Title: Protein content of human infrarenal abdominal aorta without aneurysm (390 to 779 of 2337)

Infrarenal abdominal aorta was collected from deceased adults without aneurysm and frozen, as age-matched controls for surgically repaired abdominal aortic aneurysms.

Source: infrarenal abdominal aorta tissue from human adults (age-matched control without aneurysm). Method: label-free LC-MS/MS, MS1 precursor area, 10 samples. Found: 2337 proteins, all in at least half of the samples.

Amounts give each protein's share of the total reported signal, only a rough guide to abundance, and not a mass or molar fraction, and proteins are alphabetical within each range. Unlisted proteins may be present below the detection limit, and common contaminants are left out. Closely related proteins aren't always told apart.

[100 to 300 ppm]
A1BG; ABHD14B; ACLY; ACO1; ACO2; ACTR1A; ALCAM; ALDH7A1; ALDOC; ANXA6; AP1B1; APOD; ARL6IP5; ARPC1B; ARPC5; ATP2A2; ATP5PO; AZGP1; B2M; BASP1; BCAM; C1S; CAPG; CAST; CAT.
CCT3; CD44; CFL2; CKAP4; CMPK1; CNDP2; COPA; COPG1; CPNE3; CPXM2; DBI; DCTN1; DDAH1; DDAH2; DDX39B; DES; DYNLL2; EEF1G; EIF4A2; ESYT1; F2; FABP3; FBN1; G6PD; GBE1.
GLOD4; GNAS; GRHPR; GYG1; H4C1; HK1; HMCN1; HNRNPA3; HNRNPAB; HNRNPM; HSPA4; HSPB7; IGKV3-20; ITGA7; ITIH5; KPNB1; KTN1; LAMP1; LIMS1; MAOB; MGP; MTPN; MXRA7; NNMT; NUTF2.
ORM2; PCMT1; PCYOX1; PFKP; PGRMC1; PLCD1; PLG; PPM1G; PPP1R12A; PPP1R14A; PRKCSH; PSMA3; PSMA5; PSMA7; PTBP1; PTMA; PTMS; RAB10; RAB7A; RAN; RCN1; REEP5; RPLP0; RPLP2; RPN1.
RPS19; RPSA; S100A13; SEC31A; SEPTIN11; SERPINA4; SERPINB1; SERPINB6; SERPIND1; SNCA; SPARCL1; SSB; STOM; SVIL; SYNCRIP; SYNM; TBCB; TXNDC5; UBE2V1; UGDH; UGP2; UQCRC1; USP5; UTRN; VDAC1.
VDAC2; VPS35; XRCC5.

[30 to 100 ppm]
AARS1; ABI3BP; ACADVL; ADIPOQ; AGT; AHCY; AKR1B1; AKR1C3.
AKR7A2; ALAD; ALDH9A1; ANP32A; AP2A2; APEX1; APOC1; APOC3.
APOC4-APOC2; APRT; ARF4; ARPC3; ARPC4; ASAH1; ATIC; ATP2B4.
ATP5PB; ATP5PD; ATP6V1A; BANF1; BCAP31; BLVRA; C11orf54; C1QA.
C1R; C4B; C4BPA; C6; C7; CA2; CAB39; CAP2.
CAPN1; CARHSP1; CCT4; CCT5; CCT6A; CCT7; CCT8; CD109.
CD34; CD47; CDC37; CFD; CFHR1; CFI; CLEC3B; CLTB.
CMBL; COL3A1; COMP; COMT; COPB1; CORO1B; COTL1; CRK.
CTNNA1; CTSZ; CYB5R1; CYBRD1; DAG1; DDT; DDX1; DHRS7.
DLD; DNM2; DUSP3; DYNC1I2; ECHS1; EEA1; EEF1B2; EEF1D.
EFEMP2; EHD3; EIF4H; EMILIN1; EPB41L2; EPHX1; ERP29; ESYT2.
EZR; F9; FABP5; FASN; FBLN2; FHL2; FHL3; FKBP1A.
FTH1; GBP2; GJA1; GLS; GNA11; GNB2; GPC4; GPD1.
GPD1L; H2AZ1; HAAO; HADH; HAGH; HDGF; HEBP1; HEXB.
HLA-A; HLA-DRA; HNRNPA1; HNRNPC; HNRNPD; HNRNPDL; HNRNPH1; HNRNPL.
HNRNPU; HSD17B10; HSPA2; HSPE1; HYOU1; IAH1; IDH2; IGKV2D-28.
IGKV4-1; IGLV3-21; IMMT; IRAG1; ITGB5; K7N7A8; KANK2; KCTD12.
LAMB2; LAMC1; MAPRE1; MT-CO2; MTAP; NAGK; NAMPT; NAPA.
NDRG1; NPM1; NQO1; NUCB1; OGDH; OLA1; OMD; OTUB1.
PACSIN2; PAFAH1B1; PAFAH1B2; PALM2AKAP2; PCOLCE; PDCD6; PDLIM2; PDLIM4.
PFKL; PFKM; PGD; PGLS; PGM2; PHB1; PHPT1; PICALM.
PITPNB; PLTP; PPA1; PPP1CA; PPP1CB; PPP1R12B; PRDX4; PRKACB.
PRKAR1A; PSMA1; PSMA2; PSMA4; PSMA6; PSMB1; PSMC3; PSMD11.
PSME2; PTGES3; PURA; PYGL; RAB23; RAB2A; RAB5B; RACK1.
RAD23B; RANBP1; RBBP4; RPL10A; RPL11; RPL12; RPL13; RPL4.
RPL6; RPL7; RPLP1; RPN2; RPS10; RPS13; RPS18; RPS2.
RPS20; RPS28; RPS3; RPS3A; RPS4X; RRBP1; RTCB; SAMHD1.
SBDS; SCARB2; SCRN1; SEC22B; SEPTIN9; SET; SFXN3; SGCD.
SH3GLB2; SLC25A3; SLC4A1; SMS; SNCG; SNX18; SNX2; SNX3.
SNX6; SORBS3; SPR; SPTB; SQOR; STAT3; STX7; SUSD2.
TCP1; TGM2; TLN2; TMED10; TMED9; TNC; TNXB; TPM3.
TPSAB1; TSN; TUBB4A; TUBB6; TUFM; TWF2; TXNRD1; UBE2L3.
UBE2N; USO1; USP14; VAPA; VASP; WARS1.